# ACTC1, Actin, alpha cardiac muscle 1 in Gallus gallus

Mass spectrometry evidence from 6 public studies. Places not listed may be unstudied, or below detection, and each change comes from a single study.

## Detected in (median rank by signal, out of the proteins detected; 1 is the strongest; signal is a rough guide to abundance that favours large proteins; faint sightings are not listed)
upper beak epithelium — #150 of 1500 (1 study)
egg tooth — #230 of 1400 (1 study)
liver — #230 of 1200 (1 study)
breast muscle — #290 of 840 (2 studies, 180 to 400)
bursa of Fabricius (Gallus gallus with Reticuloendotheliosis virus) — #1200 of 5600 (1 study)

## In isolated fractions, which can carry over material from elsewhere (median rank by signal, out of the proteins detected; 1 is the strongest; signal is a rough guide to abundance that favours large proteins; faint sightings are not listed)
DT40 cells, chromatin — #1400 of 5700 (1 study)